**Mus musculus Esyt3, Extended synaptotagmin-3 [Q5DTI8]**

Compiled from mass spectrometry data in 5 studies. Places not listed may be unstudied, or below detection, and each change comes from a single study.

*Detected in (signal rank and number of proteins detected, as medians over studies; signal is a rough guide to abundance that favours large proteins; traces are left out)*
* mini-oocytes | #1900 of 6000 (1 study)
* testis | #4800 of 8900 (2 studies, 3700 to 5900)

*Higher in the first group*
* oocytes isolated from mouse ovaries; postnatal day 5 vs day 2: 3.7× (n=6)

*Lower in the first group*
* lung tissue of mice; bleomycin-induced fibrosis at day 28 vs healthy day 0: 2.4× (n=4)